Human SGBS adipocytes exposed to 10 µM tetrabromobisphenol S for 8 days versus DMSO vehicle (1 to 305 of 1221)

Differentiated adipocytes of the human SGBS strain were treated for 8 days with tetrabromobisphenol S (TBBPS), a brominated bisphenol S analogue, or with DMSO vehicle. Halogenated bisphenols are environmental chemicals suspected of interfering with fat-cell metabolism, partly through the nuclear receptor PPARγ.

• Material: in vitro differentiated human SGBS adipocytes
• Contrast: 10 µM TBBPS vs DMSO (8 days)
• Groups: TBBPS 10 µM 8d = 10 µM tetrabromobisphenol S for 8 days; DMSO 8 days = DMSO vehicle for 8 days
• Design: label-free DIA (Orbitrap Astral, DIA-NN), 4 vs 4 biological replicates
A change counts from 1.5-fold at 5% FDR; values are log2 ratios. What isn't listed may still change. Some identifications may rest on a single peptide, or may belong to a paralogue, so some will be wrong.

Of 8230 proteins tested, 636 were higher and 585 lower in “TBBPS 10 µM 8d” than in “DMSO 8 days”.

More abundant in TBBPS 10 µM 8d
• PCK1 Phosphoenolpyruvate carboxykinase, cytosolic [GTP] [P35558] | +3.4, 4/4 agree
• UCP1 Mitochondrial brown fat uncoupling protein 1 [P25874] | +3.2, 4/4 agree
• OASL 2'-5'-oligoadenylate synthase-like protein [Q15646] | +3.2, 4/4 agree
• RAB19 Ras-related protein Rab-19 [A4D1S5] | +3.2, 4/4 agree
• SV2A Synaptic vesicle glycoprotein 2A [Q7L0J3] | +2.8, 4/4 agree
• LPL Lipoprotein lipase [P06858] | +2.7, 4/4 agree
• MMD Monocyte to macrophage differentiation factor [Q15546] | +2.7, 4/4 agree
• PLIN5 Perilipin-5 [Q00G26] | +2.7, 4/4 agree
• ANGPTL4 Angiopoietin-related protein 4 [Q9BY76] | +2.7, 4/4 agree
• IL1B Interleukin-1 beta [P01584] | +2.5, 4/4 agree
• PDK4 [Pyruvate dehydrogenase (acetyl-transferring)] kinase isozyme 4, mitochondrial [Q16654] | +2.4, 4/4 agree
• LIPG Endothelial lipase [Q9Y5X9] | +2.4, 2/2 agree
• FCN1 Ficolin-1 [O00602] | +2.3, 4/4 agree
• OAS1 2'-5'-oligoadenylate synthase 1 [P00973] | +2.3, 4/4 agree
• CHCHD10 Coiled-coil-helix-coiled-coil-helix domain-containing protein 10, mitochondrial [Q8WYQ3] | +2.2, 4/4 agree
• KLHL31 Kelch-like protein 31 [Q9H511] | +2.2, 4/4 agree
• STX11 Syntaxin-11 [O75558] | +2.1, 4/4 agree
• REEP6 Receptor expression-enhancing protein 6 [Q96HR9] | +2.1, 4/4 agree
• KLHL25 Kelch-like protein 25 [Q9H0H3] | +2.0, 4/4 agree
• ADIPOQ Adiponectin [Q15848] | +2.0, 4/4 agree
• RBM24 RNA-binding protein 24 [Q9BX46] | +2.0, 4/4 agree
• PKP2 Plakophilin-2 [Q99959] | +2.0, 4/4 agree
• ZNRF2 E3 ubiquitin-protein ligase ZNRF2 [Q8NHG8] | +2.0, 3/3 agree
• C19orf12 Protein C19orf12 [Q9NSK7] | +1.9, 4/4 agree
• NXPH4 Neurexophilin-4 [O95158] | +1.9, 4/4 agree
• MAGED4 Melanoma-associated antigen D4 [Q96JG8] | +1.9, 4/4 agree
• STON1 Stonin-1 [Q9Y6Q2] | +1.9, 4/4 agree
• AKAP1 A-kinase anchor protein 1, mitochondrial [Q92667] | +1.8, 4/4 agree
• PECAM1 Platelet endothelial cell adhesion molecule [P16284] | +1.8, 4/4 agree
• FAR2 Fatty acyl-CoA reductase 2 [Q96K12] | +1.8, 4/4 agree
• THRSP Thyroid hormone-inducible hepatic protein [Q92748] | +1.8, 4/4 agree
• BSCL2 Seipin [Q96G97] | +1.8, 4/4 agree
• NCALD Neurocalcin-delta [P61601] | +1.8, 4/4 agree
• APOL6 Apolipoprotein L6 [Q9BWW8] | +1.8, 4/4 agree
• CD14 Monocyte differentiation antigen CD14 [P08571] | +1.8, 4/4 agree
• FCRLA Fc receptor-like A [Q7L513] | +1.7, 4/4 agree
• PDZD2 PDZ domain-containing protein 2 [O15018] | +1.7, 4/4 agree
• NFU1 NFU1 iron-sulfur cluster scaffold homolog, mitochondrial [Q9UMS0] | +1.7, 4/4 agree
• COA7 Cytochrome c oxidase assembly factor 7 [Q96BR5] | +1.7, 4/4 agree
• TIMM13 Mitochondrial import inner membrane translocase subunit Tim13 [Q9Y5L4] | +1.7, 4/4 agree
• SLC27A3 Long-chain fatty acid transport protein 3 [Q5K4L6] | +1.7, 4/4 agree
• PHF10 PHD finger protein 10 [Q8WUB8] | +1.7, 3/3 agree
• PRELID3B PRELI domain containing protein 3B [Q9Y3B1] | +1.6, 4/4 agree
• UQCC6 Ubiquinol-cytochrome c reductase complex assembly factor 6 [Q69YU5] | +1.6, 4/4 agree
• PLIN4 Perilipin-4 [Q96Q06] | +1.6, 4/4 agree
• CABIN1 Calcineurin-binding protein cabin-1 [Q9Y6J0] | +1.6, 2/2 agree
• RNF19A E3 ubiquitin-protein ligase RNF19A [Q9NV58] | +1.6, 2/2 agree
• ABCG1 ATP-binding cassette sub-family G member 1 [P45844] | +1.6, 4/4 agree
• GARRE1 Granule associated Rac and RHOG effector protein 1 [O15063] | +1.5, 4/4 agree
• CDKN2C Cyclin-dependent kinase 4 inhibitor C [P42773] | +1.5, 4/4 agree
• PGRMC1 Membrane-associated progesterone receptor component 1 [O00264] | +1.5, 4/4 agree
• DESI1 Desumoylating isopeptidase 1 [Q6ICB0] | +1.5, 4/4 agree
• PPP1R1A Protein phosphatase 1 regulatory subunit 1A [Q13522] | +1.5, 4/4 agree
• PCBD1 Pterin-4-alpha-carbinolamine dehydratase [P61457] | +1.5, 4/4 agree
• BBOX1 Gamma-butyrobetaine dioxygenase [O75936] | +1.5, 4/4 agree
• TRABD2A Metalloprotease TIKI1 [Q86V40] | +1.5, 4/4 agree
• MCRIP2 MAPK regulated corepressor interacting protein 2 [Q9BUT9] | +1.5, 4/4 agree
• MT-ATP8 ATP synthase F(0) complex subunit 8 [P03928] | +1.5, 4/4 agree
• ANKRD46 Ankyrin repeat domain-containing protein 46 [Q86W74] | +1.5, 4/4 agree
• DUSP6 Dual specificity protein phosphatase 6 [Q16828] | +1.5, 4/4 agree
• GPAT3 Glycerol-3-phosphate acyltransferase 3 [Q53EU6] | +1.5, 4/4 agree
• RAB20 Ras-related protein Rab-20 [Q9NX57] | +1.4, 4/4 agree
• OSGIN1 Oxidative stress-induced growth inhibitor 1 [Q9UJX0] | +1.4, 4/4 agree
• AGMO Alkylglycerol monooxygenase [Q6ZNB7] | +1.4, 4/4 agree
• SYNGR2 Synaptogyrin-2 [O43760] | +1.4, 4/4 agree
• TBC1D1 TBC1 domain family member 1 [Q86TI0] | +1.4, 4/4 agree
• SKAP2 Src kinase-associated phosphoprotein 2 [O75563] | +1.4, 4/4 agree
• SLC22A3 Solute carrier family 22 member 3 [O75751] | +1.4, 4/4 agree
• POLE3 DNA polymerase epsilon subunit 3 [Q9NRF9] | +1.4, 4/4 agree
• RAB38 Ras-related protein Rab-38 [P57729] | +1.4, 4/4 agree
• TOMM7 Mitochondrial import receptor subunit TOM7 homolog [Q9P0U1] | +1.4, 4/4 agree
• NDUFS6 NADH dehydrogenase [ubiquinone] iron-sulfur protein 6, mitochondrial [O75380] | +1.4, 4/4 agree
• FGF1 Fibroblast growth factor 1 [P05230] | +1.4, 4/4 agree
• BLOC1S2 Biogenesis of lysosome-related organelles complex 1 subunit 2 [Q6QNY1] | +1.4, 4/4 agree
• UBQLN4 Ubiquilin-4 [Q9NRR5] | +1.4, 4/4 agree
• HCAR3 Hydroxycarboxylic acid receptor 3 [P49019] | +1.4, 4/4 agree
• SPAG1 Sperm-associated antigen 1 [Q07617] | +1.4, 4/4 agree
• HEBP2 Heme-binding protein 2 [Q9Y5Z4] | +1.4, 4/4 agree
• SLC22A5 Organic cation/carnitine transporter 2 [O76082] | +1.3, 4/4 agree
• IRGQ Immunity-related GTPase family Q protein [Q8WZA9] | +1.3, 4/4 agree
• CCDC85B Coiled-coil domain-containing protein 85B [Q15834] | +1.3, 4/4 agree
• PALMD Palmdelphin [Q9NP74] | +1.3, 4/4 agree
• TMEM35B Transmembrane protein 35B [Q8NCS4] | +1.3, 4/4 agree
• WWTR1 WW domain-containing transcription regulator protein 1 [Q9GZV5] | +1.3, 4/4 agree
• ST3GAL4 CMP-N-acetylneuraminate-beta-galactosamide-alpha-2,3-sialyltransferase 4 [Q11206] | +1.3, 4/4 agree
• ERP29 Endoplasmic reticulum resident protein 29 [P30040] | +1.3, 4/4 agree
• GCSH Glycine cleavage system H protein, mitochondrial [P23434] | +1.3, 4/4 agree
• SLC4A4 Electrogenic sodium bicarbonate cotransporter 1 [Q9Y6R1] | +1.3, 4/4 agree
• MRAP Melanocortin-2 receptor accessory protein [Q8TCY5] | +1.3, 4/4 agree
• PDE1B Dual specificity calcium/calmodulin-dependent 3',5'-cyclic nucleotide phosphodiesterase 1B [Q01064] | +1.3, 4/4 agree
• HCAR2 Hydroxycarboxylic acid receptor 2 [Q8TDS4] | +1.3, 4/4 agree
• VMA22 Vacuolar ATPase assembly protein VMA22 [Q96NT0] | +1.3, 4/4 agree
• AGGF1 Angiogenic factor with G patch and FHA domains 1 [Q8N302] | +1.3, 4/4 agree
• LSM3 U6 snRNA-associated Sm-like protein LSm3 [P62310] | +1.3, 4/4 agree
• ABHD4 (Lyso)-N-acylphosphatidylethanolamine lipase [Q8TB40] | +1.3, 4/4 agree
• HSPB8 Heat shock protein beta-8 [Q9UJY1] | +1.3, 4/4 agree
• MRPL49 Large ribosomal subunit protein mL49 [Q13405] | +1.3, 4/4 agree
• SRCIN1 SRC kinase signaling inhibitor 1 [Q9C0H9] | +1.3, 4/4 agree
• NNAT Neuronatin [Q16517] | +1.3, 4/4 agree
• MGP Matrix Gla protein [P08493] | +1.3, 4/4 agree
• SCAMP5 Secretory carrier-associated membrane protein 5 [Q8TAC9] | +1.3, 4/4 agree
• RPLP1 Large ribosomal subunit protein P1 [P05386] | +1.3, 4/4 agree
• ELP5 Elongator complex protein 5 [Q8TE02] | +1.3, 4/4 agree
• PPTC7 Protein phosphatase PTC7 homolog [Q8NI37] | +1.3, 4/4 agree
• FYB1 FYN-binding protein 1 [O15117] | +1.3, 4/4 agree
• MRPL46 Large ribosomal subunit protein mL46 [Q9H2W6] | +1.3, 4/4 agree
• NAV1 Neuron navigator 1 [Q8NEY1] | +1.2, 4/4 agree
• PDCD5 Programmed cell death protein 5 [O14737] | +1.2, 4/4 agree
• GLRX5 Glutaredoxin-related protein 5, mitochondrial [Q86SX6] | +1.2, 4/4 agree
• CDC34 Ubiquitin-conjugating enzyme E2 R1 [P49427] | +1.2, 4/4 agree
• PFDN6 Prefoldin subunit 6 [O15212] | +1.2, 4/4 agree
• PALD1 Paladin [Q9ULE6] | +1.2, 4/4 agree
• HYI Putative hydroxypyruvate isomerase [Q5T013] | +1.2, 4/4 agree
• TSPAN3 Tetraspanin-3 [O60637] | +1.2, 4/4 agree
• NDUFS8 NADH dehydrogenase [ubiquinone] iron-sulfur protein 8, mitochondrial [O00217] | +1.2, 4/4 agree
• YAP1 Transcriptional coactivator YAP1 [P46937] | +1.2, 4/4 agree
• C1orf50 Uncharacterized protein C1orf50 [Q9BV19] | +1.2, 4/4 agree
• FGR Tyrosine-protein kinase Fgr [P09769] | +1.2, 4/4 agree
• ZNF428 Zinc finger protein 428 [Q96B54] | +1.2, 4/4 agree
• ASXL2 Putative Polycomb group protein ASXL2 [Q76L83] | +1.2, 4/4 agree
• ISCA2 Iron-sulfur cluster assembly 2 homolog, mitochondrial [Q86U28] | +1.2, 4/4 agree
• MYZAP Myocardial zonula adherens protein [P0CAP1] | +1.2, 4/4 agree
• CRLS1 Cardiolipin synthase (CMP-forming) [Q9UJA2] | +1.2, 4/4 agree
• SERPINI1 Neuroserpin [Q99574] | +1.2, 4/4 agree
• BOLA3 BolA-like protein 3 [Q53S33] | +1.2, 4/4 agree
• UQCRB Cytochrome b-c1 complex subunit 7 [P14927] | +1.2, 4/4 agree
• SPRY3 Protein sprouty homolog 3 [O43610] | +1.2, 4/4 agree
• QPCT Glutaminyl-peptide cyclotransferase [Q16769] | +1.2, 4/4 agree
• RNASET2 Ribonuclease T2 [O00584] | +1.2, 4/4 agree
• ERH Enhancer of rudimentary homolog [P84090] | +1.2, 4/4 agree
• RPE Ribulose-phosphate 3-epimerase [Q96AT9] | +1.2, 4/4 agree
• PLTP Phospholipid transfer protein [P55058] | +1.2, 4/4 agree
• LRRN4CL LRRN4 C-terminal-like protein [Q8ND94] | +1.2, 4/4 agree
• HEMK2 Methyltransferase HEMK2 [Q9Y5N5] | +1.2, 4/4 agree
• PFKFB3 6-phosphofructo-2-kinase/fructose-2,6-bisphosphatase 3 [Q16875] | +1.2, 4/4 agree
• NT5DC3 5'-nucleotidase domain-containing protein 3 [Q86UY8] | +1.2, 4/4 agree
• PLA2G12A Group XIIA secretory phospholipase A2 [Q9BZM1] | +1.2, 4/4 agree
• SF3B4 Splicing factor 3B subunit 4 [Q15427] | +1.2, 4/4 agree
• PRPF38A Pre-mRNA-splicing factor 38A [Q8NAV1] | +1.2, 4/4 agree
• TNFRSF21 Tumor necrosis factor receptor superfamily member 21 [O75509] | +1.1, 4/4 agree
• CLTB Clathrin light chain B [P09497] | +1.1, 4/4 agree
• GXYLT2 Glucoside xylosyltransferase 2 [A0PJZ3] | +1.1, 4/4 agree
• PDRG1 p53 and DNA damage-regulated protein 1 [Q9NUG6] | +1.1, 4/4 agree
• PEMT Phosphatidylethanolamine N-methyltransferase [Q9UBM1] | +1.1, 4/4 agree
• STK35 Serine/threonine-protein kinase 35 [Q8TDR2] | +1.1, 3/3 agree
• TMEM268 Transmembrane protein 268 [Q5VZI3] | +1.1, 4/4 agree
• ANGPTL8 Angiopoietin-like protein 8 [Q6UXH0] | +1.1, 4/4 agree
• SAR1A Small COPII coat GTPase SAR1A [Q9NR31] | +1.1, 4/4 agree
• NDUFV2 NADH dehydrogenase [ubiquinone] flavoprotein 2, mitochondrial [P19404] | +1.1, 4/4 agree

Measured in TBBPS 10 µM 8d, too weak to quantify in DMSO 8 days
• HPGD 15-hydroxyprostaglandin dehydrogenase [NAD(+)] [P15428] | 4/4 replicates
• RBM48 RNA-binding protein 48 [Q5RL73] | 4/4 replicates
• MGAT3 Beta-1,4-mannosyl-glycoprotein 4-beta-N-acetylglucosaminyltransferase [Q09327] | 4/4 replicates
• BTRC F-box/WD repeat-containing protein 1A [Q9Y297] | 4/4 replicates

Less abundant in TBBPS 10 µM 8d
• ATP1A2 Sodium/potassium-transporting ATPase subunit alpha-2 [P50993] | -3.0, 2/2 agree
• CHI3L1 Chitinase-3-like protein 1 [P36222] | -2.6, 4/4 agree
• TIMP4 Metalloproteinase inhibitor 4 [Q99727] | -2.4, 4/4 agree
• CLCA2 Calcium-activated chloride channel regulator 2 [Q9UQC9] | -2.4, 4/4 agree
• CYP4F22 Ultra-long-chain fatty acid omega-hydroxylase [Q6NT55] | -2.4, 4/4 agree
• GLYAT Glycine N-acyltransferase [Q6IB77] | -2.3, 4/4 agree
• MILR1 Allergin-1 [Q7Z6M3] | -2.3, 4/4 agree
• CLU Clusterin [P10909] | -2.2, 4/4 agree
• C1RL Complement C1r subcomponent-like protein [Q9NZP8] | -2.2, 4/4 agree
• CYGB Cytoglobin [Q8WWM9] | -2.2, 4/4 agree
• ACSL6 Long-chain-fatty-acid--CoA ligase 6 [Q9UKU0] | -2.1, 4/4 agree
• ALS2CL ALS2 C-terminal-like protein [Q60I27] | -2.1, 2/2 agree
• MXRA8 Matrix remodeling-associated protein 8 [Q9BRK3] | -2.1, 4/4 agree
• EPS8L2 Epidermal growth factor receptor kinase substrate 8-like protein 2 [Q9H6S3] | -2.1, 4/4 agree
• PID1 PTB-containing, cubilin and LRP1-interacting protein [Q7Z2X4] | -2.0, 3/3 agree
• TUBA1A Tubulin alpha-1A chain [Q71U36] | -2.0, 4/4 agree
• LAMB3 Laminin subunit beta-3 [Q13751] | -1.9, 4/4 agree
• C5AR1 C5a anaphylatoxin chemotactic receptor 1 [P21730] | -1.9, 4/4 agree
• ISLR Immunoglobulin superfamily containing leucine-rich repeat protein [O14498] | -1.9, 2/2 agree
• GSTA4 Glutathione S-transferase A4 [O15217] | -1.9, 4/4 agree
• FZD8 Frizzled-8 [Q9H461] | -1.9, 2/2 agree
• CYRIA CYFIP-related Rac1 interactor A [Q9H0Q0] | -1.8, 4/4 agree
• NFASC Neurofascin [O94856] | -1.8, 4/4 agree
• RET Proto-oncogene tyrosine-protein kinase receptor Ret [P07949] | -1.8, 4/4 agree
• PPL Periplakin [O60437] | -1.7, 4/4 agree
• MRC2 C-type mannose receptor 2 [Q9UBG0] | -1.7, 4/4 agree
• FXYD1 Phospholemman [O00168] | -1.7, 4/4 agree
• RELL1 RELT-like protein 1 [Q8IUW5] | -1.7, 4/4 agree
• MT2A Metallothionein-2 [P02795] | -1.7, 4/4 agree
• PLXND1 Plexin-D1 [Q9Y4D7] | -1.6, 4/4 agree
• NID2 Nidogen-2 [Q14112] | -1.6, 4/4 agree
• EMP3 Epithelial membrane protein 3 [P54852] | -1.5, 4/4 agree
• EPB41L1 Band 4.1-like protein 1 [Q9H4G0] | -1.5, 4/4 agree
• CNTNAP1 Contactin-associated protein 1 [P78357] | -1.5, 4/4 agree
• ITGBL1 Integrin beta-like protein 1 [O95965] | -1.5, 4/4 agree
• STEAP3 Metalloreductase STEAP3 [Q658P3] | -1.5, 4/4 agree
• SERPINA3 Alpha-1-antichymotrypsin [P01011] | -1.5, 3/3 agree
• ZNF277 Zinc finger protein 277 [Q9NRM2] | -1.5, 2/2 agree
• CAMKK1 Calcium/calmodulin-dependent protein kinase kinase 1 [Q8N5S9] | -1.5, 3/3 agree
• KLF13 Krueppel-like factor 13 [Q9Y2Y9] | -1.5, 4/4 agree
• FBLN2 Fibulin-2 [P98095] | -1.4, 4/4 agree
• PRMT2 Protein arginine N-methyltransferase 2 [P55345] | -1.4, 2/2 agree
• SNCG Gamma-synuclein [O76070] | -1.4, 4/4 agree
• MATN2 Matrilin-2 [O00339] | -1.4, 4/4 agree
• SP3 Transcription factor Sp3 [Q02447] | -1.4, 4/4 agree
• VWA1 von Willebrand factor A domain-containing protein 1 [Q6PCB0] | -1.4, 3/3 agree
• GGT1 Glutathione hydrolase 1 proenzyme [P19440] | -1.4, 3/3 agree
• CLDN15 Claudin-15 [P56746] | -1.4, 4/4 agree
• OGDHL 2-oxoglutarate dehydrogenase-like, mitochondrial [Q9ULD0] | -1.4, 4/4 agree
• SH3PXD2B SH3 and PX domain-containing protein 2B [A1X283] | -1.4, 4/4 agree
• FHOD1 FH1/FH2 domain-containing protein 1 [Q9Y613] | -1.4, 4/4 agree
• TRIM22 E3 ubiquitin-protein ligase TRIM22 [Q8IYM9] | -1.4, 4/4 agree
• CCDC9B Coiled-coil domain-containing protein 9B [Q6ZUT6] | -1.4, 4/4 agree
• NUAK1 NUAK family SNF1-like kinase 1 [O60285] | -1.4, 4/4 agree
• YAF2 YY1-associated factor 2 [Q8IY57] | -1.4, 2/2 agree
• TWF2 Twinfilin-2 [Q6IBS0] | -1.4, 4/4 agree
• COL15A1 Collagen alpha-1(XV) chain [P39059] | -1.4, 4/4 agree
• PRTFDC1 Phosphoribosyltransferase domain-containing protein 1 [Q9NRG1] | -1.4, 2/2 agree
• ABCA6 ATP-binding cassette sub-family A member 6 [Q8N139] | -1.3, 4/4 agree
• TMEM38A Trimeric intracellular cation channel type A [Q9H6F2] | -1.3, 4/4 agree
• TNS2 Tensin-2 [Q63HR2] | -1.3, 4/4 agree
• KLC3 Kinesin light chain 3 [Q6P597] | -1.3, 4/4 agree
• IFT25 Intraflagellar transport protein 25 homolog [Q9Y547] | -1.3, 4/4 agree
• KLHL29 Kelch-like protein 29 [Q96CT2] | -1.3, 2/2 agree
• LYNX1 Ly-6/neurotoxin-like protein 1 [P0DP58] | -1.3, 4/4 agree
• FAM210B Protein FAM210B, mitochondrial [Q96KR6] | -1.3, 4/4 agree
• DNAJB5 DnaJ homolog subfamily B member 5 [O75953] | -1.3, 4/4 agree
• FAS Tumor necrosis factor receptor superfamily member 6 [P25445] | -1.3, 4/4 agree
• COL6A1 Collagen alpha-1(VI) chain [P12109] | -1.3, 4/4 agree
• SLC16A3 Monocarboxylate transporter 4 [O15427] | -1.3, 4/4 agree
• CRYAB Alpha-crystallin B chain [P02511] | -1.3, 4/4 agree
• KDELR3 ER lumen protein-retaining receptor 3 [O43731] | -1.3, 4/4 agree
• SFRP1 Secreted frizzled-related protein 1 [Q8N474] | -1.2, 2/2 agree
• IQSEC2 IQ motif and SEC7 domain-containing protein 2 [Q5JU85] | -1.2, 4/4 agree
• IGFBP5 Insulin-like growth factor-binding protein 5 [P24593] | -1.2, 4/4 agree
• RFTN1 Raftlin [Q14699] | -1.2, 4/4 agree
• GLIPR1 Glioma pathogenesis-related protein 1 [P48060] | -1.2, 4/4 agree
• SERPINB7 Serpin B7 [O75635] | -1.2, 4/4 agree
• LRRC8C Volume-regulated anion channel subunit LRRC8C [Q8TDW0] | -1.2, 4/4 agree
• MARCKS Myristoylated alanine-rich C-kinase substrate [P29966] | -1.2, 4/4 agree
• IRS1 Insulin receptor substrate 1 [P35568] | -1.2, 4/4 agree
• WLS Protein wntless homolog [Q5T9L3] | -1.2, 4/4 agree
• NMI N-myc-interactor [Q13287] | -1.2, 4/4 agree
• CYP17A1 Steroid 17-alpha-hydroxylase/17,20 lyase [P05093] | -1.2, 3/3 agree
• TPCN1 Two pore channel protein 1 [Q9ULQ1] | -1.2, 4/4 agree
• TFPI Tissue factor pathway inhibitor [P10646] | -1.2, 4/4 agree
• SLC39A7 Zinc transporter SLC39A7 [Q92504] | -1.2, 4/4 agree
• LMBRD1 Lysosomal cobalamin transport escort protein LMBD1 [Q9NUN5] | -1.2, 4/4 agree
• SPON2 Spondin-2 [Q9BUD6] | -1.2, 4/4 agree
• ADH4 All-trans-retinol dehydrogenase [NAD(+)] ADH4 [P08319] | -1.2, 4/4 agree
• ATP1A1 Sodium/potassium-transporting ATPase subunit alpha-1 [P05023] | -1.2, 4/4 agree
• RRN3 RNA polymerase I-specific transcription initiation factor RRN3 [Q9NYV6] | -1.2, 4/4 agree
• ERF ETS domain-containing transcription factor ERF [P50548] | -1.2, 2/2 agree
• SYNC Syncoilin [Q9H7C4] | -1.2, 4/4 agree
• AFAP1L1 Actin filament-associated protein 1-like 1 [Q8TED9] | -1.2, 4/4 agree
• SULT1A1 Sulfotransferase 1A1 [P50225] | -1.2, 4/4 agree
• SSH2 Protein phosphatase Slingshot homolog 2 [Q76I76] | -1.1, 4/4 agree
• ANKRD35 Ankyrin repeat domain-containing protein 35 [Q8N283] | -1.1, 4/4 agree
• COL11A1 Collagen alpha-1(XI) chain [P12107] | -1.1, 4/4 agree
• PTP4A3 Protein tyrosine phosphatase type IVA 3 [O75365] | -1.1, 3/3 agree
• CYP27A1 Sterol 26-hydroxylase, mitochondrial [Q02318] | -1.1, 4/4 agree
• AS3MT Arsenite methyltransferase [Q9HBK9] | -1.1, 4/4 agree
• MAP2K6 Dual specificity mitogen-activated protein kinase kinase 6 [P52564] | -1.1, 4/4 agree
• POLK DNA polymerase kappa [Q9UBT6] | -1.1, 4/4 agree
• RASSF8 Ras association domain-containing protein 8 [Q8NHQ8] | -1.1, 3/3 agree
• COLEC12 Collectin-12 [Q5KU26] | -1.1, 3/3 agree
• FMO5 Flavin-containing monooxygenase 5 [P49326] | -1.1, 3/3 agree
• FSCN1 Fascin [Q16658] | -1.1, 4/4 agree
• RRM1 Ribonucleoside-diphosphate reductase large subunit [P23921] | -1.1, 4/4 agree
• CRIP2 Cysteine-rich protein 2 [P52943] | -1.1, 4/4 agree
• ABCC3 ATP-binding cassette sub-family C member 3 [O15438] | -1.1, 4/4 agree
• C1S Complement C1s subcomponent [P09871] | -1.1, 4/4 agree
• WRAP73 WD repeat-containing protein WRAP73 [Q9P2S5] | -1.1, 4/4 agree
• SHROOM1 Protein Shroom1 [Q2M3G4] | -1.1, 4/4 agree
• KIAA1217 Sickle tail protein homolog [Q5T5P2] | -1.1, 4/4 agree
• NEMP2 Nuclear envelope integral membrane protein 2 [A6NFY4] | -1.1, 4/4 agree
• GASK1B Golgi-associated kinase 1B [Q6UWH4] | -1.1, 4/4 agree
• UPP1 Uridine phosphorylase 1 [Q16831] | -1.1, 4/4 agree
• SELENBP1 Methanethiol oxidase [Q13228] | -1.1, 4/4 agree
• PTGDS Prostaglandin-H2 D-isomerase [P41222] | -1.1, 4/4 agree
• CAPG Macrophage-capping protein [P40121] | -1.1, 4/4 agree
• TNFSF8 Tumor necrosis factor ligand superfamily member 8 [P32971] | -1.1, 3/3 agree
• PKLR Pyruvate kinase PKLR [P30613] | -1.1, 3/3 agree
• OLFM2 Noelin-2 [O95897] | -1.1, 4/4 agree
• CSRP1 Cysteine and glycine-rich protein 1 [P21291] | -1.1, 4/4 agree
• AHNAK Neuroblast differentiation-associated protein AHNAK [Q09666] | -1.1, 4/4 agree
• RAB31 Ras-related protein Rab-31 [Q13636] | -1.1, 4/4 agree
• FKBP5 Peptidyl-prolyl cis-trans isomerase FKBP5 [Q13451] | -1.1, 4/4 agree
• PRODH Proline dehydrogenase 1, mitochondrial [O43272] | -1.1, 4/4 agree
• HDGFL2 Hepatoma-derived growth factor-related protein 2 [Q7Z4V5] | -1.1, 4/4 agree
• DHH Desert hedgehog protein [O43323] | -1.1, 4/4 agree
• PDZRN3 E3 ubiquitin-protein ligase PDZRN3 [Q9UPQ7] | -1.1, 4/4 agree
• DYNLT3 Dynein light chain Tctex-type 3 [P51808] | -1.1, 4/4 agree
• PLA2G4C Cytosolic phospholipase A2 gamma [Q9UP65] | -1.1, 3/3 agree
• SIDT2 SID1 transmembrane family member 2 [Q8NBJ9] | -1.1, 4/4 agree
• PCBP3 Poly(rC)-binding protein 3 [P57721] | -1.1, 4/4 agree
• AACS Acetoacetyl-CoA synthetase [Q86V21] | -1.0, 4/4 agree
• TMEM63A Mechanosensitive cation channel TMEM63A [O94886] | -1.0, 4/4 agree
• SARDH Sarcosine dehydrogenase, mitochondrial [Q9UL12] | -1.0, 4/4 agree
• SHISA4 Protein shisa-4 [Q96DD7] | -1.0, 4/4 agree
• CBR3 Carbonyl reductase [NADPH] 3 [O75828] | -1.0, 4/4 agree
• PTMS Parathymosin [P20962] | -1.0, 3/3 agree
• ABAT 4-aminobutyrate aminotransferase, mitochondrial [P80404] | -1.0, 4/4 agree
• ZNF24 Zinc finger protein 24 [P17028] | -1.0, 3/3 agree
• FBLIM1 Filamin-binding LIM protein 1 [Q8WUP2] | -1.0, 4/4 agree
• PPP1R3G Protein phosphatase 1 regulatory subunit 3G [B7ZBB8] | -1.0, 4/4 agree
• SCD5 Stearoyl-CoA desaturase 5 [Q86SK9] | -1.0, 3/3 agree
• COMP Cartilage oligomeric matrix protein [P49747] | -1.0, 4/4 agree
• PHLDB1 Pleckstrin homology-like domain family B member 1 [Q86UU1] | -1.0, 4/4 agree

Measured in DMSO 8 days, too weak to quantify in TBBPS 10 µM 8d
• CYP2J2 Cytochrome P450 2J2 [P51589] | 4/4 replicates
• ORAI3 Protein orai-3 [Q9BRQ5] | 4/4 replicates
• ASIC1 Acid-sensing ion channel 1 [P78348] | 4/4 replicates

PCK1, UCP1, PLIN5, LPL, ANGPTL4, PDK4 and ADIPOQ are among the strongest increases, a PPARγ agonist-like programme that includes the thermogenic protein UCP1. Decreases such as ATP1A2, CHI3L1, TIMP4 and CLU also occur with rosiglitazone.